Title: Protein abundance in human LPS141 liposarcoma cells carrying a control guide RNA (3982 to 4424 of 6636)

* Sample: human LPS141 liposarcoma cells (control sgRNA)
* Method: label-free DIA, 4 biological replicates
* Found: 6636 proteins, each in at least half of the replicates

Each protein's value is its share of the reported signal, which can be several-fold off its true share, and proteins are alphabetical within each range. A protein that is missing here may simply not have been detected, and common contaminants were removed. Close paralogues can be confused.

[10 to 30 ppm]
gene name	protein id	protein
ABCB10	Q9NRK6	ATP-binding cassette sub-family B member 10, mitochondrial
ABCC5	O15440	ATP-binding cassette sub-family C member 5
ABLIM1	O14639	Actin-binding LIM protein 1
ACAD8	Q9UKU7	Isobutyryl-CoA dehydrogenase, mitochondrial
ACP2	P11117	Lysosomal acid phosphatase
ACSF3	Q4G176	Malonate--CoA ligase ACSF3, mitochondrial
ACSM2A/ACSM2B	Q08AH3	Acyl-coenzyme A synthetase ACSM2A, mitochondrial
ACYP2	P14621	Acylphosphatase-2
ADAM17	P78536	Disintegrin and metalloproteinase domain-containing protein 17
ADARB1	P78563	Double-stranded RNA-specific editase 1
AFG2B	Q9BVQ7	ATPase family gene 2 protein homolog B
AGPAT2	O15120	1-acyl-sn-glycerol-3-phosphate acyltransferase beta
AKT2	P31751	RAC-beta serine/threonine-protein kinase
ALDH2	P05091	Aldehyde dehydrogenase, mitochondrial
ALG2	Q9H553	Alpha-1,3/1,6-mannosyltransferase ALG2
ALG9	Q9H6U8	Alpha-1,2-mannosyltransferase ALG9
AMFR	Q9UKV5	E3 ubiquitin-protein ligase AMFR
ANAPC7	Q9UJX3	Anaphase-promoting complex subunit 7
ANKRD13A	Q8IZ07	Ankyrin repeat domain-containing protein 13A
ANKRD27	Q96NW4	Ankyrin repeat domain-containing protein 27
APBA2	Q99767	Amyloid-beta A4 precursor protein-binding family A member 2
ARFIP2	P53365	Arfaptin-2
ARHGAP12	Q8IWW6	Rho GTPase-activating protein 12
ARHGEF16	Q5VV41	Rho guanine nucleotide exchange factor 16
ARID1B	Q8NFD5	AT-rich interactive domain-containing protein 1B
ARIH2	O95376	E3 ubiquitin-protein ligase ARIH2
ASCC1	Q8N9N2	Activating signal cointegrator 1 complex subunit 1
ASXL1	Q8IXJ9	Polycomb group protein ASXL1
ATF7IP	Q6VMQ6	Activating transcription factor 7-interacting protein 1
ATG12	O94817	Ubiquitin-like protein ATG12
ATG4B	Q9Y4P1	Cysteine protease ATG4B
ATL2	Q8NHH9	Atlastin-2
ATP11C	Q8NB49	Phospholipid-transporting ATPase IG
ATPAF1	Q5TC12	ATP synthase mitochondrial F1 complex assembly factor 1
ATXN3	P54252	Ataxin-3
AVEN	Q9NQS1	Cell death regulator Aven
B4GALT7	Q9UBV7	Beta-1,4-galactosyltransferase 7
B4GAT1	O43505	Beta-1,4-glucuronyltransferase 1
BCAP29	Q9UHQ4	B-cell receptor-associated protein 29
BCAR1	P56945	Breast cancer anti-estrogen resistance protein 1
BCAR3	O75815	Breast cancer anti-estrogen resistance protein 3
BCKDHB	P21953	2-oxoisovalerate dehydrogenase subunit beta, mitochondrial
BLOC1S3	Q6QNY0	Biogenesis of lysosome-related organelles complex 1 subunit 3
BMI1	P35226	Polycomb complex protein BMI-1
BPHL	Q86WA6	Serine hydrolase BPHL
BPTF	Q12830	Nucleosome-remodeling factor subunit BPTF
BRI3BP	Q8WY22	BRI3-binding protein
BUD13	Q9BRD0	BUD13 homolog
C17orf75	Q9HAS0	Protein Njmu-R1
C1orf174	Q8IYL3	UPF0688 protein C1orf174
C1orf198	Q9H425	Uncharacterized protein C1orf198
C1orf52	Q8N6N3	UPF0690 protein C1orf52
C6orf120	Q7Z4R8	UPF0669 protein C6orf120
CA13	Q8N1Q1	Carbonic anhydrase 13
CACNA2D1	P54289	Voltage-dependent calcium channel subunit alpha-2/delta-1
CACTIN	Q8WUQ7	Splicing factor Cactin
CANT1	Q8WVQ1	Soluble calcium-activated nucleotidase 1
CARD16	Q5EG05	Caspase recruitment domain-containing protein 16
CARMIL2	Q6F5E8	Capping protein, Arp2/3 and myosin-I linker protein 2
CASK	O14936	Peripheral plasma membrane protein CASK
CASKIN2	Q8WXE0	Caskin-2
CASP6	P55212	Caspase-6
CCNY	Q8ND76	Cyclin-Y
CD109	Q6YHK3	CD109 antigen
CD99L2	Q8TCZ2	CD99 antigen-like protein 2
CDC16	Q13042	Cell division cycle protein 16 homolog
CDCA3	Q99618	Cell division cycle-associated protein 3
CDCA8	Q53HL2	Borealin
CDH11	P55287	Cadherin-11
CDH13	P55290	Cadherin-13
CDK2AP1/CDK2AP2	O14519	Cyclin-dependent kinase 2-associated protein 1
CENPA	P49450	Histone H3-like centromeric protein A
CENPB	P07199	Major centromere autoantigen B
CEP44	Q9C0F1	Centrosomal protein of 44 kDa
CEP97	Q8IW35	Centrosomal protein of 97 kDa
CHAF1A	Q13111	Chromatin assembly factor 1 subunit A
CHD8	Q9HCK8	Chromodomain-helicase-DNA-binding protein 8
CHM	P24386	Rab proteins geranylgeranyltransferase component A 1
CIC	Q96RK0	Protein capicua homolog
CLGN	O14967	Calmegin
CLP1	Q92989	Polyribonucleotide 5'-hydroxyl-kinase Clp1
CNOT10	Q9H9A5	CCR4-NOT transcription complex subunit 10
COG7	P83436	Conserved oligomeric Golgi complex subunit 7
COLEC12	Q5KU26	Collectin-12
COMMD7	Q86VX2	COMM domain-containing protein 7
COMMD9	Q9P000	COMM domain-containing protein 9
COPRS	Q9NQ92	Coordinator of PRMT5 and differentiation stimulator
COPS7B	Q9H9Q2	COP9 signalosome complex subunit 7b
COQ3	Q9NZJ6	Ubiquinone biosynthesis O-methyltransferase, mitochondrial
COX16	Q9P0S2	Cytochrome c oxidase assembly protein COX16 homolog, mitochondrial
CPS1	P31327	Carbamoyl-phosphate synthase [ammonia], mitochondrial
CRACR2A	Q9BSW2	EF-hand calcium-binding domain-containing protein 4B
CROCC	Q5TZA2	Rootletin
CUL7	Q14999	Cullin-7
CXorf38	Q8TB03	Uncharacterized protein CXorf38
CYP20A1	Q6UW02	Cytochrome P450 20A1
CYRIA	Q9H0Q0	CYFIP-related Rac1 interactor A
DCAF6	Q58WW2	DDB1- and CUL4-associated factor 6
DCP1B	Q8IZD4	mRNA-decapping enzyme 1B
DDX55	Q8NHQ9	ATP-dependent RNA helicase DDX55
DERPC	P0CG12	Decreased expression in renal and prostate cancer protein
DHODH	Q02127	Dihydroorotate dehydrogenase (quinone), mitochondrial
DHRS4	Q9BTZ2	Dehydrogenase/reductase SDR family member 4
DLG3	Q92796	Disks large homolog 3
DLGAP4	Q9Y2H0	Disks large-associated protein 4
DPH2	Q9BQC3	2-(3-amino-3-carboxypropyl)histidine synthase subunit 2
DPH6	Q7L8W6	Diphthine--ammonia ligase
DRAM2	Q6UX65	DNA damage-regulated autophagy modulator protein 2
DTNA	Q9Y4J8	Dystrobrevin alpha
DUS2	Q9NX74	tRNA-dihydrouridine(20) synthase [NAD(P)+]-like
DVL2	O14641	Segment polarity protein dishevelled homolog DVL-2
DYNLT3	P51808	Dynein light chain Tctex-type 3
EARS2	Q5JPH6	Nondiscriminating glutamyl-tRNA synthetase EARS2, mitochondrial
ECM1	Q16610	Extracellular matrix protein 1
ELP4	Q96EB1	Elongator complex protein 4
ENDOD1	O94919	Endonuclease domain-containing 1 protein
ENPP1	P22413	Ectonucleotide pyrophosphatase/phosphodiesterase family member 1
EOGT	Q5NDL2	EGF domain-specific O-linked N-acetylglucosamine transferase
EPN2/EPN3	O95208	Epsin-2
ERLEC1	Q96DZ1	Endoplasmic reticulum lectin 1
EXOC6B	Q9Y2D4	Exocyst complex component 6B
EXOC8	Q8IYI6	Exocyst complex component 8
F3	P13726	Tissue factor
FABP4	P15090	Fatty acid-binding protein, adipocyte
FAM20B	O75063	Glycosaminoglycan xylosylkinase
FAM234B	A2RU67	Protein FAM234B
FAM32A	Q9Y421	Protein FAM32A
FBXL20	Q96IG2	F-box/LRR-repeat protein 20
FCHO2	Q0JRZ9	F-BAR domain only protein 2
FHIP2A	Q5W0V3	FHF complex subunit HOOK interacting protein 2A
FKBP14	Q9NWM8	Peptidyl-prolyl cis-trans isomerase FKBP14
FKRP	Q9H9S5	Ribitol 5-phosphate transferase FKRP
FLRT2	O43155	Leucine-rich repeat transmembrane protein FLRT2
FMNL3	Q8IVF7	Formin-like protein 3
FOCAD	Q5VW36	Focadhesin
FOXC2	Q99958	Forkhead box protein C2
FOXJ3	Q9UPW0	Forkhead box protein J3
FRA10AC1	Q70Z53	Protein FRA10AC1
FURIN	P09958	Furin
GABARAP	O95166	Gamma-aminobutyric acid receptor-associated protein
GABARAPL1	Q9H0R8	Gamma-aminobutyric acid receptor-associated protein-like 1
GAK	O14976	Cyclin-G-associated kinase
GCFC2	P16383	Intron Large complex component GCFC2
GDAP1	Q8TB36	Ganglioside-induced differentiation-associated protein 1
GET4	Q7L5D6	Golgi to ER traffic protein 4 homolog
GGA2	Q9UJY4	ADP-ribosylation factor-binding protein GGA2
GIPC3	Q8TF64	PDZ domain-containing protein GIPC3
GMEB1	Q9Y692	Glucocorticoid modulatory element-binding protein 1
GMPR	P36959	GMP reductase 1
GOLPH3L	Q9H4A5	Golgi phosphoprotein 3-like
GOSR1	O95249	Golgi SNAP receptor complex member 1
GTF2E2	P29084	Transcription initiation factor IIE subunit beta
GTF2H4	Q92759	General transcription factor IIH subunit 4
HARS2	P49590	Histidine--tRNA ligase, mitochondrial
HAUS4	Q9H6D7	HAUS augmin-like complex subunit 4
HECTD1	Q9ULT8	E3 ubiquitin-protein ligase HECTD1
HIF1AN	Q9NWT6	Hypoxia-inducible factor 1-alpha inhibitor
HLCS	P50747	Biotin--protein ligase
HMCES	Q96FZ2	Abasic site processing protein HMCES
HYCC1	Q9BYI3	Hyccin
HYDIN	Q4G0P3	Hydrocephalus-inducing protein homolog
IBA57	Q5T440	Iron-sulfur cluster assembly factor IBA57, mitochondrial
IFT25	Q9Y547	Intraflagellar transport protein 25 homolog
INTS1	Q8N201	Integrator complex subunit 1
INTS7	Q9NVH2	Integrator complex subunit 7
IRF2BP1	Q8IU81	Interferon regulatory factor 2-binding protein 1
ISCU	Q9H1K1	Iron-sulfur cluster assembly enzyme ISCU
ISOC2	Q96AB3	Isochorismatase domain-containing protein 2
ITFG2	Q969R8	KICSTOR complex protein ITFG2
ITPR2	Q14571	Inositol 1,4,5-trisphosphate-gated calcium channel ITPR2
JADE2	Q9NQC1	E3 ubiquitin-protein ligase Jade-2
JAK1	P23458	Tyrosine-protein kinase JAK1
KBTBD2	Q8IY47	Kelch repeat and BTB domain-containing protein 2
KCNAB2	Q13303	Voltage-gated potassium channel subunit beta-2
KDM2B	Q8NHM5	Lysine-specific demethylase 2B
KDM5A	P29375	Lysine-specific demethylase 5A
KDM5C	P41229	Lysine-specific demethylase 5C
KIF13A/KIF13B	Q9H1H9	Kinesin-like protein KIF13A
KIF20A	O95235	Kinesin-like protein KIF20A
KIFC1	Q9BW19	Kinesin-like protein KIFC1
KLHDC4	Q8TBB5	Kelch domain-containing protein 4
KNTC1	P50748	Kinetochore-associated protein 1
KTI12	Q96EK9	Protein KTI12 homolog
L2HGDH	Q9H9P8	L-2-hydroxyglutarate dehydrogenase, mitochondrial
LARP4	Q71RC2	La-related protein 4
LENG1	Q96BZ8	Leukocyte receptor cluster member 1
LEO1	Q8WVC0	RNA polymerase-associated protein LEO1
LEPROTL1	O95214	Leptin receptor overlapping transcript-like 1
LIG4	P49917	DNA ligase 4
LMCD1	Q9NZU5	LIM and cysteine-rich domains protein 1
LOXL2	Q9Y4K0	Lysyl oxidase homolog 2
MAEA	Q7L5Y9	E3 ubiquitin-protein transferase MAEA
MAIP1	Q8WWC4	m-AAA protease-interacting protein 1, mitochondrial
MAP2K7	O14733	Dual specificity mitogen-activated protein kinase kinase 7
MAP7	Q14244	Ensconsin
MAPKAPK3	Q16644	MAP kinase-activated protein kinase 3
MAPKBP1	O60336	Mitogen-activated protein kinase-binding protein 1
MARK3/MARK2	P27448	MAP/microtubule affinity-regulating kinase 3
MCCC1	Q96RQ3	Methylcrotonoyl-CoA carboxylase subunit alpha, mitochondrial
MED1	Q15648	Mediator of RNA polymerase II transcription subunit 1
MED14	O60244	Mediator of RNA polymerase II transcription subunit 14
MED23	Q9ULK4	Mediator of RNA polymerase II transcription subunit 23
MEMO1	Q9Y316	Protein MEMO1
MEN1	O00255	Menin
MEST	Q5EB52	Mesoderm-specific transcript homolog protein
METTL14	Q9HCE5	N(6)-adenosine-methyltransferase non-catalytic subunit METTL14
MGME1	Q9BQP7	Mitochondrial genome maintenance exonuclease 1
MICU1	Q9BPX6	Calcium uptake protein 1, mitochondrial
MICU2	Q8IYU8	Calcium uptake protein 2, mitochondrial
MIER1	Q8N108	Mesoderm induction early response protein 1
MINK1	Q8N4C8	Misshapen-like kinase 1
MLH1	P40692	DNA mismatch repair protein Mlh1
MLST8	Q9BVC4	Target of rapamycin complex subunit LST8
MME	P08473	Neprilysin
MMTAG2	Q9BU76	Multiple myeloma tumor-associated protein 2
MNAT1	P51948	CDK-activating kinase assembly factor MAT1
MORF4L1	Q9UBU8	Mortality factor 4-like protein 1
MPC2	O95563	Mitochondrial pyruvate carrier 2
MPP1	Q00013	55 kDa erythrocyte membrane protein
MRGBP	Q9NV56	MRG/MORF4L-binding protein
MRPL35	Q9NZE8	Large ribosomal subunit protein bL35m
MRPL48	Q96GC5	Large ribosomal subunit protein mL48
MRPL50	Q8N5N7	Large ribosomal subunit protein mL50
MRPL51	Q4U2R6	Large ribosomal subunit protein mL51
MRPS17	Q9Y2R5	Small ribosomal subunit protein uS17m
MRPS34	P82930	Small ribosomal subunit protein mS34
MTMR1	Q13613	Phosphatidylinositol-3-phosphate phosphatase MTMR1
MTMR2/CGN	Q13614	Phosphatidylinositol-3,5-bisphosphate 3-phosphatase MTMR2
MTTP	P55157	Microsomal triglyceride transfer protein large subunit
MZT2B/MZT2A	Q6NZ67	Mitotic-spindle organizing protein 2B
N4BP1	O75113	NEDD4-binding protein 1
NAA20	P61599	N-alpha-acetyltransferase 20
NAA35	Q5VZE5	N-alpha-acetyltransferase 35, NatC auxiliary subunit
NCDN	Q9UBB6	Neurochondrin
NDUFAF1	Q9Y375	Complex I intermediate-associated protein 30, mitochondrial
NDUFB7	P17568	NADH dehydrogenase [ubiquinone] 1 beta subcomplex subunit 7
NEDD1	Q8NHV4	Protein NEDD1
NEDD4L	Q96PU5	E3 ubiquitin-protein ligase NEDD4-like
NEPRO	Q6NW34	Nucleolus and neural progenitor protein
NEURL3	Q96EH8	E3 ubiquitin-protein ligase NEURL3
NGLY1	Q96IV0	Peptide-N(4)-(N-acetyl-beta-glucosaminyl)asparagine amidase
NHSL1	Q5SYE7	NHS-like protein 1
NID1	P14543	Nidogen-1
NKAP	Q8N5F7	NF-kappa-B-activating protein
NME7	Q9Y5B8	Nucleoside diphosphate kinase homolog 7
NMT2	O60551	Glycylpeptide N-tetradecanoyltransferase 2
NOL4L	Q96MY1	Nucleolar protein 4-like
NOL8	Q76FK4	Nucleolar protein 8
NOM1	Q5C9Z4	Nucleolar MIF4G domain-containing protein 1
NOVA2	Q9UNW9	RNA-binding protein Nova-2
NR3C1	P04150	Glucocorticoid receptor
NSUN5	Q96P11	28S rRNA (cytosine-C(5))-methyltransferase
ODR4	Q5SWX8	Protein odr-4 homolog
ORC3	Q9UBD5	Origin recognition complex subunit 3
ORC6	Q9Y5N6	Origin recognition complex subunit 6
OTUD4	Q01804	OTU domain-containing protein 4
PAXBP1	Q9Y5B6	PAX3- and PAX7-binding protein 1
PBXIP1	Q96AQ6	Pre-B-cell leukemia transcription factor-interacting protein 1
PCIF1	Q9H4Z3	mRNA (2'-O-methyladenosine-N(6)-)-methyltransferase
PCM1	Q15154	Pericentriolar material 1 protein
PDE4DIP	Q5VU43	Myomegalin
PDPK1	O15530	3-phosphoinositide-dependent protein kinase 1
PDRG1	Q9NUG6	p53 and DNA damage-regulated protein 1
PEAK1	Q9H792	Inactive tyrosine-protein kinase PEAK1
PEG10	Q86TG7	Retrotransposon-derived protein PEG10
PGS1	Q32NB8	CDP-diacylglycerol--glycerol-3-phosphate 3-phosphatidyltransferase, mitochondrial
PHF10	Q8WUB8	PHD finger protein 10
PHIP	Q8WWQ0	PH-interacting protein
PIGU	Q9H490	GPI-anchor transamidase component PIGU
PIK3R4	Q99570	Phosphoinositide 3-kinase regulatory subunit 4
PINX1	Q96BK5	PIN2/TERF1-interacting telomerase inhibitor 1
PKIG	Q9Y2B9	cAMP-dependent protein kinase inhibitor gamma
PKP2	Q99959	Plakophilin-2
PLCB1	Q9NQ66	1-phosphatidylinositol 4,5-bisphosphate phosphodiesterase beta-1
PLCB2	Q00722	1-phosphatidylinositol 4,5-bisphosphate phosphodiesterase beta-2
PNPLA6	Q8IY17	Patatin-like phospholipase domain-containing protein 6
POGLUT3	Q7Z4H8	Protein O-glucosyltransferase 3
POLA1	P09884	DNA polymerase alpha catalytic subunit
POLR1D	P0DPB6	DNA-directed RNA polymerases I and III subunit RPAC2
POLR2J/POLR2J2/POLR2J3	P52435	DNA-directed RNA polymerase II subunit RPB11-a
POLR2M	P0CAP2	DNA-directed RNA polymerase II subunit GRINL1A
POLR3A	O14802	DNA-directed RNA polymerase III subunit RPC1
POLR3C	Q9BUI4	DNA-directed RNA polymerase III subunit RPC3
POLR3F	Q9H1D9	DNA-directed RNA polymerase III subunit RPC6
POU2F1	P14859	POU domain, class 2, transcription factor 1
PPM1A	P35813	Protein phosphatase 1A
PPP2R1B	P30154	Serine/threonine-protein phosphatase 2A 65 kDa regulatory subunit A beta isoform
PPP3CC	P48454	Serine/threonine-protein phosphatase 2B catalytic subunit gamma isoform
PPP6R2	O75170	Serine/threonine-protein phosphatase 6 regulatory subunit 2
PREPL	Q4J6C6	Prolyl endopeptidase-like
PRKCB	P05771	Protein kinase C beta type
PRMT6	Q96LA8	Protein arginine N-methyltransferase 6
PRUNE1	Q86TP1	Exopolyphosphatase PRUNE1
PTDSS1	P48651	Phosphatidylserine synthase 1
PUDP	Q08623	Pseudouridine-5'-phosphatase
PUS1	Q9Y606	Pseudouridylate synthase 1 homolog
RAB11FIP5	Q9BXF6	Rab11 family-interacting protein 5
RAB31	Q13636	Ras-related protein Rab-31
RAB4B	P61018	Ras-related protein Rab-4B
RABAC1	Q9UI14	Prenylated Rab acceptor protein 1
RABEP1	Q15276	Rab GTPase-binding effector protein 1
RABGAP1L	B7ZAP0	Rab GTPase-activating protein 1-like, isoform 10
RAI1	Q7Z5J4	Retinoic acid-induced protein 1
RANBP10	Q6VN20	Ran-binding protein 10
RAPGEF1	Q13905	Rap guanine nucleotide exchange factor 1
RAPH1	Q70E73	Ras-associated and pleckstrin homology domains-containing protein 1
RAVER2	Q9HCJ3	Ribonucleoprotein PTB-binding 2
RB1CC1	Q8TDY2	RB1-inducible coiled-coil protein 1
RBPJ	Q06330	Recombining binding protein suppressor of hairless
REEP6	Q96HR9	Receptor expression-enhancing protein 6
RFX1	P22670	MHC class II regulatory factor RFX1
RIOK1	Q9BRS2	Serine/threonine-protein kinase RIO1
RIPK1	Q13546	Receptor-interacting serine/threonine-protein kinase 1
RMND5A	Q9H871	E3 ubiquitin-protein transferase RMND5A
RP2	O75695	Protein XRP2
RPIA	P49247	Ribose-5-phosphate isomerase
RRP8	O43159	Ribosomal RNA-processing protein 8
RSBN1	Q5VWQ0	Lysine-specific demethylase 9
RTF2	Q9BY42	Replication termination factor 2
RUFY2/RUFY1	Q8WXA3	RUN and FYVE domain-containing protein 2
RUNX1	Q01196	Runt-related transcription factor 1
SAMD1	Q6SPF0	Sterile alpha motif domain-containing protein 1
SAP30	O75446	Histone deacetylase complex subunit SAP30
SBNO1	A3KN83	Protein strawberry notch homolog 1
SCAF11	Q99590	Protein SCAF11
SCLY	Q96I15	Selenocysteine lyase
SCO2	O43819	Protein SCO2 homolog, mitochondrial
SDC1	P18827	Syndecan-1
SDE2	Q6IQ49	Splicing regulator SDE2
SEC22A	Q96IW7	Vesicle-trafficking protein SEC22a
SELENOS	Q9BQE4	Selenoprotein S
SEPTIN5	Q99719	Septin-5
SGF29	Q96ES7	SAGA-associated factor 29
SH3BP1	Q9Y3L3	SH3 domain-binding protein 1
SHPK	Q9UHJ6	Sedoheptulokinase
SKP2	Q13309	S-phase kinase-associated protein 2
SLC25A20	O43772	Mitochondrial carnitine/acylcarnitine carrier protein
SLC25A32	Q9H2D1	Solute carrier family 25 member 32
SLC27A4	Q6P1M0	Long-chain fatty acid transport protein 4
SLC30A9	Q6PML9	Proton-coupled zinc antiporter SLC30A9, mitochondrial
SLC39A10	Q9ULF5	Zinc transporter ZIP10
SLC39A11	Q8N1S5	Zinc transporter ZIP11
SMAD4	Q13485	Mothers against decapentaplegic homolog 4
SMC5	Q8IY18	Structural maintenance of chromosomes protein 5
SMIM20	Q8N5G0	Small integral membrane protein 20
SMYD3	Q9H7B4	Histone-lysine N-methyltransferase SMYD3
SNX17	Q15036	Sorting nexin-17
SPAG1	Q07617	Sperm-associated antigen 1
SPAG5	Q96R06	Sperm-associated antigen 5
SRC	P12931	Proto-oncogene tyrosine-protein kinase Src
SRR	Q9GZT4	Serine racemase
SSBP3	Q9BWW4	Single-stranded DNA-binding protein 3
ST3GAL1	Q11201	CMP-N-acetylneuraminate-beta-galactosamide-alpha-2,3-sialyltransferase 1
STAT5B	P51692	Signal transducer and activator of transcription 5B
STAT6	P42226	Signal transducer and activator of transcription 6
STEEP1	Q9H5V9	STING ER exit protein
STMN2	Q93045	Stathmin-2
STUB1	Q9UNE7	E3 ubiquitin-protein ligase CHIP
STX10	O60499	Syntaxin-10
STX6	O43752	Syntaxin-6
STX8	Q9UNK0	Syntaxin-8
SUSD5	O60279	Sushi domain-containing protein 5
SYNE2	Q8WXH0	Nesprin-2
SYNRG	Q9UMZ2	Synergin gamma
SYTL4	Q96C24	Synaptotagmin-like protein 4
SZRD1	Q7Z422	SUZ RNA-binding domain-containing
TAF7	Q15545	Transcription initiation factor TFIID subunit 7
TAOK3	Q9H2K8	Serine/threonine-protein kinase TAO3
TARS2	Q9BW92	Threonine--tRNA ligase, mitochondrial
TBC1D10A	Q9BXI6	TBC1 domain family member 10A
TBC1D24	Q9ULP9	TBC1 domain family member 24
TBC1D4/TBC1D1	O60343	TBC1 domain family member 4
TBPL1	P62380	TATA box-binding protein-like 1
TDP1	Q9NUW8	Tyrosyl-DNA phosphodiesterase 1
THOC7	Q6I9Y2	THO complex subunit 7
TJAP1	Q5JTD0	Tight junction-associated protein 1
TLK2	Q86UE8	Serine/threonine-protein kinase tousled-like 2
TMEM115	Q12893	Transmembrane protein 115
TMEM132A	Q24JP5	Transmembrane protein 132A
TMEM41B	Q5BJD5	Transmembrane protein 41B
TMTC3	Q6ZXV5	Protein O-mannosyl-transferase TMTC3
TOR1A	O14656	Torsin-1A
TP53BP2/PPP1R13B	Q13625	Apoptosis-stimulating of p53 protein 2
TRABD	Q9H4I3	TraB domain-containing protein
TRAPPC11	Q7Z392	Trafficking protein particle complex subunit 11
TRAPPC6B	Q86SZ2	Trafficking protein particle complex subunit 6B
TRAPPC9	Q96Q05	Trafficking protein particle complex subunit 9
TRIM11	Q96F44	E3 ubiquitin-protein ligase TRIM11
TRIM32	Q13049	E3 ubiquitin-protein ligase TRIM32
TRMT61B	Q9BVS5	tRNA (adenine(58)-N(1))-methyltransferase, mitochondrial
TRRAP	Q9Y4A5	Transformation/transcription domain-associated protein
TRUB1	Q8WWH5	Pseudouridylate synthase TRUB1
TSPAN13	O95857	Tetraspanin-13
TSSC4	Q9Y5U2	U5 small nuclear ribonucleoprotein TSSC4
TUBB3	Q13509	Tubulin beta-3 chain
TUBGCP6	Q96RT7	Gamma-tubulin complex component 6
TVP23B	Q9NYZ1	Golgi apparatus membrane protein TVP23 homolog B
TXNDC15	Q96J42	Thioredoxin domain-containing protein 15
TYSND1	Q2T9J0	Peroxisomal leader peptide-processing protease
UBE4A	Q14139	Ubiquitin conjugation factor E4 A
UBR3	Q6ZT12	E3 ubiquitin-protein ligase UBR3
UEVLD	Q8IX04	Ubiquitin-conjugating enzyme E2 variant 3
UGT8	Q16880	2-hydroxyacylsphingosine 1-beta-galactosyltransferase
UIMC1	Q96RL1	BRCA1-A complex subunit RAP80
UNC119	Q13432	Protein unc-119 homolog A
UPF2	Q9HAU5	Regulator of nonsense transcripts 2
UQCC1	Q9NVA1	Ubiquinol-cytochrome c reductase complex assembly factor 1
UQCC2	Q9BRT2	Ubiquinol-cytochrome c reductase complex assembly factor 2
USP13	Q92995	Ubiquitin carboxyl-terminal hydrolase 13
UXT	Q9UBK9	Protein UXT
VAV2	P52735	Guanine nucleotide exchange factor VAV2
VCAM1	P19320	Vascular cell adhesion protein 1
VEZF1	Q14119	Vascular endothelial zinc finger 1
VPS11	Q9H270	Vacuolar protein sorting-associated protein 11 homolog
VPS26B	Q4G0F5	Vacuolar protein sorting-associated protein 26B
VPS35L	Q7Z3J2	VPS35 endosomal protein-sorting factor-like
VPS36	Q86VN1	Vacuolar protein-sorting-associated protein 36
WAC	Q9BTA9	WW domain-containing adapter protein with coiled-coil
WBP4	O75554	WW domain-binding protein 4
WDR41	Q9HAD4	WD repeat-containing protein 41
WIPF1	O43516	WAS/WASL-interacting protein family member 1
WIZ	O95785	Protein Wiz
XYLB	O75191	Xylulose kinase
YJU2	Q9BW85	Splicing factor YJU2
YPEL5	P62699	Protein yippee-like 5
ZBTB10	Q96DT7	Zinc finger and BTB domain-containing protein 10
ZBTB21	Q9ULJ3	Zinc finger and BTB domain-containing protein 21
ZC2HC1A	Q96GY0	Zinc finger C2HC domain-containing protein 1A
ZCCHC17	Q9NP64	Zinc finger CCHC domain-containing protein 17
ZCRB1	Q8TBF4	Zinc finger CCHC-type and RNA-binding motif-containing protein 1
ZFP82/ZNF461/ZFP14/…	Q8N141	Zinc finger protein 82 homolog
ZFYVE16	Q7Z3T8	Zinc finger FYVE domain-containing protein 16
ZMYM3	Q14202	Zinc finger MYM-type protein 3
ZNF24	P17028	Zinc finger protein 24
ZNF415	Q09FC8	Zinc finger protein 415
ZNF512B	Q96KM6	Zinc finger protein 512B
ZNF516	Q92618	Zinc finger protein 516
ZNF579	Q8NAF0	Zinc finger protein 579
ZNF706	Q9Y5V0	Zinc finger protein 706
ZNF808/ZKSCAN7/ZSCAN21	Q8N4W9	Zinc finger protein 808
ZNHIT2	Q9UHR6	Zinc finger HIT domain-containing protein 2
ZPR1	O75312	Zinc finger protein ZPR1
ZYG11B	Q9C0D3	Protein zyg-11 homolog B